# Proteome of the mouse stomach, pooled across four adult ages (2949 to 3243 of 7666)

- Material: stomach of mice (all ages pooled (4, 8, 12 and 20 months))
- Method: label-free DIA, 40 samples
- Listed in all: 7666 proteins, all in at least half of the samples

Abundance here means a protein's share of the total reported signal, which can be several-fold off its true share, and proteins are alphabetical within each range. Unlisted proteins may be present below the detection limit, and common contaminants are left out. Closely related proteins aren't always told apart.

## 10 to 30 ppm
Abat (4-aminobutyrate aminotransferase, mitochondrial); Abcc3 (ATP-binding cassette sub-family C member 3); Ablim1 (Actin-binding LIM protein 1); Abr (Active breakpoint cluster region-related protein); Acp6 (Lysophosphatidic acid phosphatase type 6); Acsl6 (Long-chain-fatty-acid--CoA ligase 6); Aebp1 (Adipocyte enhancer-binding protein 1); Afg1l (AFG1-like ATPase); Akt2 (RAC-beta serine/threonine-protein kinase); Alg9 (Alpha-1,2-mannosyltransferase ALG9); Ank2 (Ankyrin-2); Ap3d1 (AP-3 complex subunit delta-1); Apc (Adenomatous polyposis coli protein); Arg1 (Arginase-1); Arhgef1 (Rho guanine nucleotide exchange factor 1); Atg5 (Autophagy protein 5); Atg7 (Ubiquitin-like modifier-activating enzyme ATG7); Atp6v1f (V-type proton ATPase subunit F); Atpaf1 (ATP synthase mitochondrial F1 complex assembly factor 1); Aup1 (Lipid droplet-regulating VLDL assembly factor AUP1); Birc6 (Dual E2 ubiquitin-conjugating enzyme/E3 ubiquitin-protein ligase BIRC6); Ca4 (Carbonic anhydrase 4); Cab39l (Calcium-binding protein 39-like); Calm4 (Calmodulin-4); Capn5 (Calpain-5).
Cars2 (Probable cysteine--tRNA ligase, mitochondrial); Casp7 (Caspase-7); Ccdc25 (Coiled-coil domain-containing protein 25); Cd63 (CD63 antigen); Cdk2ap1 (Cyclin-dependent kinase 2-associated protein 1); Cetn2 (Centrin-2); Chchd6 (MICOS complex subunit Mic25); Cisd3 (CDGSH iron-sulfur domain-containing protein 3, mitochondrial); Clpx (ATP-dependent clpX-like chaperone, mitochondrial); Cmpk2 (UMP-CMP kinase 2, mitochondrial); Cnfn (Cornifelin); Cnpy3 (Protein canopy homolog 3); Col6a4 (Collagen alpha-4(VI) chain); Commd6 (COMM domain-containing protein 6); Copz2 (Coatomer subunit zeta-2); Coq6 (Ubiquinone biosynthesis monooxygenase COQ6, mitochondrial); Cpa3 (Mast cell carboxypeptidase A); Cpped1 (Serine/threonine-protein phosphatase CPPED1); Creld1 (Protein disulfide isomerase Creld1); Ctnna2 (Catenin alpha-2); Ctsl (Procathepsin L); Cul5 (Cullin-5); Cux1 (Homeobox protein cut-like 1); Cwc27 (Spliceosome-associated protein CWC27 homolog); Cyb5r1 (NADH-cytochrome b5 reductase 1).
Cybc1 (Cytochrome b-245 chaperone 1); Cyp2c29 (Cytochrome P450 2C29); Dcaf8 (DDB1- and CUL4-associated factor 8); Ddx42 (ATP-dependent RNA helicase DDX42); Dennd6a (Protein DENND6A); Denr (Density-regulated protein); Dguok (Deoxyguanosine kinase, mitochondrial); Dlg3 (Disks large homolog 3); Dnajc1 (DnaJ homolog subfamily C member 1); Dpm1 (Dolichol-phosphate mannosyltransferase subunit 1); Dpp9 (Dipeptidyl peptidase 9); Dr1 (Protein Dr1); Drg2 (Developmentally-regulated GTP-binding protein 2); Dtymk (Thymidylate kinase); Dus3l (tRNA-dihydrouridine(47) synthase [NAD(P)(+)]-like); Dynlt3 (Dynein light chain Tctex-type 3); Ecsit (Evolutionarily conserved signaling intermediate in Toll pathway, mitochondrial); Edc4 (Enhancer of mRNA-decapping protein 4); Eea1 (Early endosome antigen 1); Eef1e1 (Eukaryotic translation elongation factor 1 epsilon-1); Ei24 (Etoposide-induced protein 2.4); Eif1 (Eukaryotic translation initiation factor 1); Eif2b4 (Translation initiation factor eIF2B subunit delta); Elmo1 (Engulfment and cell motility protein 1); Eml4 (Echinoderm microtubule-associated protein-like 4).
Epm2aip1 (EPM2A-interacting protein 1); Epn3 (Epsin-3); Ero1b (ERO1-like protein beta); Evpl (Envoplakin); Exoc1 (Exocyst complex component 1); Exoc7 (Exocyst complex component 7); Faah (Fatty-acid amide hydrolase 1); Faf1 (FAS-associated factor 1); Fam114a2 (Protein FAM114A2); Fam25a (Protein FAM25A); Fam3b (Protein FAM3B); Fam91a1 (Protein FAM91A1); Fblim1 (Filamin-binding LIM protein 1); Fbxo2 (F-box only protein 2); Fcho2 (F-BAR domain only protein 2); Fkbp10 (Peptidyl-prolyl cis-trans isomerase FKBP10); Fmo1 (Flavin-containing monooxygenase 1); Fubp3 (Far upstream element (FUSE)-binding protein 3); Fxyd3 (FXYD domain-containing ion transport regulator 3); Gapvd1 (GTPase-activating protein and VPS9 domain-containing protein 1); Gdpd1 (Lysophospholipase D GDPD1); Gemin5 (Gem-associated protein 5); Gns (N-acetylglucosamine-6-sulfatase); Golph3 (Golgi phosphoprotein 3); Gopc (Golgi-associated PDZ and coiled-coil motif-containing protein).
Grk6 (G protein-coupled receptor kinase 6); Gsdma (Gasdermin-A); Gstm6 (Glutathione S-transferase Mu 6); H2bc26/H2bu2 (Histone H2B type 3-B); Habp2 (Factor VII-activating protease); Hccs (Holocytochrome c-type synthase); Hdac2 (Histone deacetylase 2); Hk2 (Hexokinase-2); Hnmt (Histamine N-methyltransferase); Hook3 (Protein Hook homolog 3); Hspa12a (Heat shock 70 kDa protein 12A); Htt (Huntingtin); Igkv4-57 (Immunoglobulin kappa variable 4-57); Imp3 (U3 small nucleolar ribonucleoprotein protein IMP3); Inhca (Inhibitor of carbonic anhydrase); Inpp5a (Inositol polyphosphate-5-phosphatase A); Irgm1 (Immunity-related GTPase family M protein 1); Isca2 (Iron-sulfur cluster assembly 2 homolog, mitochondrial); Itgb6 (Integrin beta-6); Itih5 (Inter-alpha-trypsin inhibitor heavy chain H5); Itpr1 (Inositol 1,4,5-trisphosphate-gated calcium channel ITPR1); Ivns1abp (Influenza virus NS1A-binding protein homolog); Kdm1a (Lysine-specific histone demethylase 1A); Khdrbs3 (KH domain-containing, RNA-binding, signal transduction-associated protein 3); Kiaa2013 (Uncharacterized protein KIAA2013).
Klc1 (Kinesin light chain 1); Klc4 (Kinesin light chain 4); Lancl2 (LanC-like protein 2); Lmf1 (Lipase maturation factor 1); Lpar1 (Lysophosphatidic acid receptor 1); Lrg1 (Leucine-rich HEV glycoprotein); Lsm12 (Protein LSM12); Lss (Lanosterol synthase); Man1a2 (Mannosyl-oligosaccharide 1,2-alpha-mannosidase IB); Map1b (Microtubule-associated protein 1B); Map3k5 (Mitogen-activated protein kinase kinase kinase 5); Map6 (Microtubule-associated protein 6); Mapk13 (Mitogen-activated protein kinase 13); Mapkapk2 (MAP kinase-activated protein kinase 2); Mark2 (Serine/threonine-protein kinase MARK2); Miga2 (Mitoguardin 2); Misp (Mitotic interactor and substrate of PLK1); Mmgt1 (ER membrane protein complex subunit 5); Mon2 (Protein MON2 homolog); Mpp1 (55 kDa erythrocyte membrane protein); Mrpl1 (Large ribosomal subunit protein uL1m); Mrpl11 (Large ribosomal subunit protein uL11m); Mrpl15 (Large ribosomal subunit protein uL15m); Mrpl17 (Large ribosomal subunit protein bL17m); Mrpl27 (Large ribosomal subunit protein bL27m).
Mrpl28 (Large ribosomal subunit protein bL28m); Mrpl39 (Large ribosomal subunit protein mL39); Mrpl40 (Large ribosomal subunit protein mL40); Mrps14 (Small ribosomal subunit protein uS14m); Mrps24 (Small ribosomal subunit protein uS3m); Mrps28 (Small ribosomal subunit protein bS1m); Msrb2 (Methionine-R-sulfoxide reductase B2, mitochondrial); Mtif2 (Translation initiation factor IF-2, mitochondrial); Mtmr6 (Phosphatidylinositol-3,5-bisphosphate 3-phosphatase MTMR6); Mzb1 (Marginal zone B- and B1-cell-specific protein); Naalad2 (N-acetylated-alpha-linked acidic dipeptidase 2); Nasp (Nuclear autoantigenic sperm protein); Ncbp1 (Nuclear cap-binding protein subunit 1); Ncoa5 (Nuclear receptor coactivator 5); Nfix (Nuclear factor 1 X-type); Nfkb1 (Nuclear factor NF-kappa-B p105 subunit); Ngb (Neuroglobin); Nhlrc2 (NHL repeat-containing protein 2); Nhp2 (H/ACA ribonucleoprotein complex subunit 2); Nol3 (Nucleolar protein 3); Npc1 (NPC intracellular cholesterol transporter 1); Nsdhl (Sterol-4-alpha-carboxylate 3-dehydrogenase, decarboxylating); Nt5c3b (7-methylguanosine phosphate-specific 5'-nucleotidase); Nubp2 (Cytosolic Fe-S cluster assembly factor NUBP2); Numb (Protein numb homolog).
Nxn (Nucleoredoxin); Orm1 (Alpha-1-acid glycoprotein 1); P4ha2 (Prolyl 4-hydroxylase subunit alpha-2); Pak1ip1 (p21-activated protein kinase-interacting protein 1); Pcolce (Procollagen C-endopeptidase enhancer 1); Pcyox1l (Prenylcysteine oxidase 1-like); Pde5a (cGMP-specific 3',5'-cyclic phosphodiesterase); Pds5a (Sister chromatid cohesion protein PDS5 homolog A); Pex14 (Peroxisomal membrane protein PEX14); Pex3 (Peroxisomal biogenesis factor 3); Pigt (GPI-anchor transamidase component PIGT); Pip4k2a (Phosphatidylinositol 5-phosphate 4-kinase type-2 alpha); Pithd1 (PITH domain-containing protein 1); Pitpnm2 (Membrane-associated phosphatidylinositol transfer protein 2); Pkn2 (Serine/threonine-protein kinase N2); Pla2g4c (Cytosolic phospholipase A2 gamma); Plcb4 (1-phosphatidylinositol 4,5-bisphosphate phosphodiesterase); Plekha6 (Pleckstrin homology domain-containing family A member 6); Plp1 (Myelin proteolipid protein); Plscr1 (Phospholipid scramblase 1); Pnkp (Bifunctional polynucleotide phosphatase/kinase); Pnliprp1 (Inactive pancreatic lipase-related protein 1); Ppan (Suppressor of SWI4 1 homolog); Ppm1l (Protein phosphatase 1L); Ppp2cb (Serine/threonine-protein phosphatase 2A catalytic subunit beta isoform).
Ppp2r1b (Serine/threonine-protein phosphatase 2A 65 kDa regulatory subunit A beta isoform); Prkaa2 (5'-AMP-activated protein kinase catalytic subunit alpha-2); Prkg1 (cGMP-dependent protein kinase 1); Prpf3 (U4/U6 small nuclear ribonucleoprotein Prp3); Psme3 (Proteasome activator complex subunit 3); Pter (N-acetyltaurine hydrolase); Pxn (Paxillin); Rab32 (Ras-related protein Rab-32); Rab4b (Ras-related protein Rab-4B); Raf1 (RAF proto-oncogene serine/threonine-protein kinase); Rap1gds1 (Rap1 GTPase-GDP dissociation stimulator 1); Rars2 (Probable arginine--tRNA ligase, mitochondrial); Rasip1 (Ras-interacting protein 1); Rbm10 (RNA-binding protein 10); Rcn1 (Reticulocalbin-1); Rela (Transcription factor p65); Relch (RAB11-binding protein RELCH); Rhot2 (Mitochondrial Rho GTPase 2); Rhpn2 (Rhophilin-2); Ripk1 (Receptor-interacting serine/threonine-protein kinase 1); Rnaset2a/Rnaset2b (Ribonuclease T2-A); Rnf114 (E3 ubiquitin-protein ligase RNF114); RO60 (RNA-binding protein Ro60); RtcA (RNA 3'-terminal phosphate cyclase); S100a9 (Protein S100-A9).
Scamp3 (Secretory carrier-associated membrane protein 3); Scel (Sciellin); Sec16b (Protein transport protein Sec16B); Sec24b (Sec24-related gene family, member B (S. cerevisiae)); Selenof (Selenoprotein F); Selenom (Selenoprotein M); Selenoo (Protein adenylyltransferase SelO, mitochondrial); Septin5 (Septin-5); Serpinb9 (Leukocyte elastase inhibitor); Serpind1 (Heparin cofactor 2); Shroom3 (Protein Shroom3); Shtn1 (Shootin-1); Skic3 (Superkiller complex protein 3); Sms (Spermine synthase); Snap29 (Synaptosomal-associated protein 29); Snta1 (Alpha-1-syntrophin); Sort1 (Sortilin); Sphk2 (Sphingosine kinase 2); Sptlc1 (Serine palmitoyltransferase 1); Srp19 (Signal recognition particle 19 kDa protein); Srpk1 (SRSF protein kinase 1); Srrm1 (Serine/arginine repetitive matrix protein 1); Srsf4 (Serine/arginine-rich splicing factor 4); Stam (Signal transducing adapter molecule 1); Stub1 (E3 ubiquitin-protein ligase CHIP).
Stum (Protein stum homolog); Stx5 (Syntaxin-5); Supt6h (Transcription elongation factor SPT6); Surf1 (Surfeit locus protein 1); Syne2 (Nesprin-2); Syt1 (Synaptotagmin-1); Syvn1 (E3 ubiquitin-protein ligase synoviolin); Taok3 (Serine/threonine-protein kinase TAO3); Tap2 (Antigen peptide transporter 2); Tax1bp3 (Tax1-binding protein 3); Tcerg1 (Transcription elongation regulator 1); Tesc (Calcineurin B homologous protein 3); Timm17b (Mitochondrial import inner membrane translocase subunit Tim17-B); Timm23 (Mitochondrial import inner membrane translocase subunit Tim23); Tma7 (Translation machinery-associated protein 7); Tmem94 (Transmembrane protein 94); Tnpo3 (Transportin-3); Tor1b (Torsin-1B); Tprkb (EKC/KEOPS complex subunit Tprkb); Tprn (Taperin); Trappc12 (Trafficking protein particle complex subunit 12); Trappc5 (Trafficking protein particle complex subunit 5); Trim16 (Tripartite motif-containing protein 16); Trim29 (Tripartite motif-containing protein 29); Trim47 (E3 ubiquitin-protein ligase TRIM47).
Trip10 (Cdc42-interacting protein 4); Trip12 (E3 ubiquitin-protein ligase TRIP12); Tspan13 (Tetraspanin-13); Tspan2 (Tetraspanin-2); Tubb2b (Tubulin beta-2B chain); Uba6 (Ubiquitin-like modifier-activating enzyme 6); Ubap2 (Ubiquitin-associated protein 2); Ube2r2 (Ubiquitin-conjugating enzyme E2 R2); Ubl4a (Ubiquitin-like protein 4A); Usp39 (Ubiquitin carboxyl-terminal hydrolase 39); Usp7 (Ubiquitin carboxyl-terminal hydrolase 7); Vps16 (Vacuolar protein sorting-associated protein 16 homolog); Vps53 (Vacuolar protein sorting-associated protein 53 homolog); Vti1b (Vesicle transport through interaction with t-SNAREs homolog 1B); Vtn (Vitronectin); Wdr5 (WD repeat-containing protein 5); Yipf3 (Protein YIPF3); Ythdf3 (YTH domain-containing family protein 3); Zc3hav1 (Zinc finger CCCH-type antiviral protein 1); Znf207 (BUB3-interacting and GLEBS motif-containing protein ZNF207).